**Carbamate kinase 3 (arcC3) in Staphylococcus aureus [Q2FKJ8]**

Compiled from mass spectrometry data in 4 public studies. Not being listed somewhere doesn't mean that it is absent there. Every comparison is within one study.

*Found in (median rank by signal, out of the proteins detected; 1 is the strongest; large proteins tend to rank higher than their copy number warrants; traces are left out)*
cultured cells — rank 1200 of 1900 (1 study)

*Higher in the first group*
16 h vs 3 h of growth — cells of Staphylococcus aureus USA300 LAC grown in TSB — 1.8x (n=4)
growth in milk vs growth on BHI — Staphylococcus aureus JE2 (MRSA) cultures grown on agar — 5.7x (n=5)
growth in milk vs growth on bovine serum — Staphylococcus aureus JE2 (MRSA) cultures grown on agar — 4.6x (n=5)

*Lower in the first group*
6 µM L15 (5 h) vs DMSO — Staphylococcus aureus USA300 Lac (JE2) cells — 2.5x (n=4)
cefazolin (16 µg/mL) vs untreated — Staphylococcus aureus USA300 JE2 cultures in BHI broth — 2x (n=3)